Drosophila melanogaster Dmel\CG15445 – LD38858p [Q9VRF3]

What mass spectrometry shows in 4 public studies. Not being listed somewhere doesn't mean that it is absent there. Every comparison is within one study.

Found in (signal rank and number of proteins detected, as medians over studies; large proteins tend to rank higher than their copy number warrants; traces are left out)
* prepupa — rank 2700 of 6900 (1 study)
* S2R+ cells — rank 2200 of 4200 (1 study)

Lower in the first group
* dissected guts of adult female Drosophila melanogaster | P. entomophila infection (16 h) vs uninfected | 1.6x (n=5)
* whole third instar Drosophila melanogaster larvae | heterozygous dilp1 mutation vs mtDNA mutator alone | 1.5x (n=4)
* whole third instar Drosophila melanogaster larvae | heterozygous tim14 mutation vs mtDNA mutator alone | 1.6x (n=4)